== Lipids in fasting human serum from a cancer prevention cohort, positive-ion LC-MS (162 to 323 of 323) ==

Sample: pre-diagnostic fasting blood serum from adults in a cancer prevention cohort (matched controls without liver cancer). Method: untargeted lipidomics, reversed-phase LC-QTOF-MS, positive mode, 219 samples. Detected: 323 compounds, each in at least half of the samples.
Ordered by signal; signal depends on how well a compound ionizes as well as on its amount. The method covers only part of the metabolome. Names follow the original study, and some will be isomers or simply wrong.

PC O-44:4 or PC P-44:5
TG 49:0
PE O-36:4 or PE P-36:5
GlcCer 42:1;O2
TG 56:2
PC 36:6
PC 34:4
DG 34:1
SM 43:4;O2
GlcCer 18:1;O2/22:0
Cer 34:1;O2
PE O-36:2 or PE P-36:3
LPC 15:0
TG 48:4
PC 37:2
GlcCer 18:1;O2/24:1
CAR 12:0
PC O-38:3
TG 58:6
LPC O-16:1
PE 36:4
TG 49:3
TG 14:0_15:0_18:1
PC 16:1_22:6
TG 18:0_18:2_20:0
TG 16:0_17:1_22:5
PI 38:4
PC 38:7
TG 18:0_18:1_20:0
CAR 18:2
CE 22:2
TG 53:5
CAR 18:0
TG 18:1_18:3_18:4
PE 34:2
PC O-40:9
TG 50:5
TG 14:0_16:0_17:0
Cer 38:1;O2
TG 15:0_16:0_22:5
PC O-40:3 or PC P-40:4
PC 42:6
TG 56:1
LPC O-16:0
TG 55:3
DG 34:2
CE 20:3
TG 16:0_18:3_22:6
CAR 12:1
TG 56:9
SM 43:1;O2
CAR 14:1
PC O-39:7
LPC 22:5
Cer 36:1;O2
PC O-42:6
TG 58:10
SM 32:2;O2
TG 58:2
TG 13:0_16:1_18:1
TG 17:0_18:1_20:4
TG 16:0_17:0_18:0
SM 41:4;O2
CAR 10:1
PC 42:7
SM 30:1;O2
PC 39:5
PE O-40:5 or PE P-40:6
LPE 18:2
TG 42:0
SM 40:0;O2
SM 38:0;O2
PC O-42:3
PC O-40:8; detected in 216 of 219
TG 55:2
TG 46:3
LPC 18:3
TG 44:2
PC O-40:4
PC 28:0
LPC 20:2
LPE 18:0
TG 18:0_18:1_20:3
TG 16:0_20:4_22:6
PC 35:5
PC 30:1
TG 55:1
PC 42:5
LPC O-18:1
LPC 20:1
SM 32:0;O2
LPC 20:0
PC 42:10
TG 12:0_16:0_17:1
TG 58:1
CAR 14:2
LPC 17:1
DG 36:4
PC 39:4
SM 36:3;O2
TG 42:1
SM 44:2;O2
TG 16:0_18:1_18:1
CE 16:0
PE 36:1
CAR 18:1
TG 18:1_18:2_19:1
TG 57:2
TG O-52:1
CAR 8:1
PC 31:1
TG 58:3
PE O-36:1 or PE P-36:2
PC 34:5
TG 53:0
TG 60:2
TG 40:0
TG 58:5
DG 38:5
PI 36:1
TG 14:1_18:2_18:3
TG 60:3
LacCer 18:1;O2/24:1
TG 54:8
PE O-40:5
DG 34:3
PE O-34:1 or PE P-34:2
DG 36:1
LPC 22:4
TG 56:0
TG 50:6
PC O-40:1
TG 51:5
TG 60:11
TG 60:1
TG 57:1
SM 42:0;O2
TG 58:4
TG 59:3
TG 56:10
DG 38:6
TG 46:4
TG 59:2
CE 18:0
TG 58:0
TG 42:2
TG 62:2
TG 48:5
TG 40:1
TG 62:3
TG 60:4
TG 60:6
TG 62:1
TG 42:3
TG 60:5
TG 62:4
DG 36:5
TG 46:5
TG 48:6
TG 64:2
TG 64:3
TG 64:4